**Tc00.1047053508799.240 – Aminopeptidase, putative in Trypanosoma cruzi**

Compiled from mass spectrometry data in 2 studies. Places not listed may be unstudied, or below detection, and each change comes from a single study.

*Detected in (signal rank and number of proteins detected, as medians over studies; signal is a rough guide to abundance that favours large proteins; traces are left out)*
epimastigotes | no. 97 of 7500 (1 study)
trypomastigotes | no. 130 of 3400 (1 study)
amastigotes | no. 190 of 4700 (1 study)
cultured cells | no. 140 of 1900 (1 study)
cultured cells | no. 360 of 1900 (1 study)